== Rhizobium favelukesii glnA, Glutamine synthetase ==

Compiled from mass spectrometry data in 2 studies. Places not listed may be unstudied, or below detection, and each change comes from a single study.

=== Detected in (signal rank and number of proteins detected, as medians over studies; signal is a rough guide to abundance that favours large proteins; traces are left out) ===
- cultured cells: rank 240 of 3300 (1 study)

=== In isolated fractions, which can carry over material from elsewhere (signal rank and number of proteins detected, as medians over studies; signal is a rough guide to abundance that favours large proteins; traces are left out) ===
- cultured cells, cytosol: rank 35 of 1800 (1 study)
- cultured cells, membranes: rank 130 of 2800 (1 study)
- cultured cells, culture medium: rank 220 of 1000 (1 study)